**Bos taurus BPGM (Bisphosphoglycerate mutase)**

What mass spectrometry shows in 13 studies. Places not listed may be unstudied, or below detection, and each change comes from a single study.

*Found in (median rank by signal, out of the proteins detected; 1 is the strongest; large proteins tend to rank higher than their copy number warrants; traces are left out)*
- oocytes — #88 of 700 (2 studies, 64 to 110)
- embryo — #380 of 1700 (1 study)
- 4-6 cell embryo — #390 of 1600 (1 study)
- skeletal muscle — #340 of 940 (1 study)
- 8-12 cell embryo — #510 of 1600 (1 study)
- longissimus thoracis muscle — #390 of 600 (1 study)
- blastocyst — #800 of 2000 (1 study)
- sperm — #900 of 1700 (3 studies, 860 to 1200)
- kidney — #2300 of 5200 (1 study)
- arcuate nucleus — #2700 of 4300 (1 study)

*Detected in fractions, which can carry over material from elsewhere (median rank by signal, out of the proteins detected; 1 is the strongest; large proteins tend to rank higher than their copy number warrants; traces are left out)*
- lens cortex, insoluble fraction — #260 of 1200 (1 study)
- lens cortex, soluble fraction — #210 of 710 (1 study)

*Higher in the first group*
- heat inactivation after EV depletion vs no heat inactivation [small extracellular vesicles isolated by ultracentrifugation from foetal bovine serum]: 2.1× (n=3)
- heat inactivation after EV depletion vs heat inactivation before EV depletion [small extracellular vesicles isolated by ultracentrifugation from foetal bovine serum]: 1.6× (n=3)

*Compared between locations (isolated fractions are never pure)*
- outer cortex region 1 vs outer cortex region 2 [insoluble fraction of lens cortex fiber cells from bovine lenses]: 4× lower (n=4)
- outer cortex region 1 vs outer cortex region 2 [soluble fraction of lens cortex fiber cells from bovine lenses]: 3.6× lower (n=4)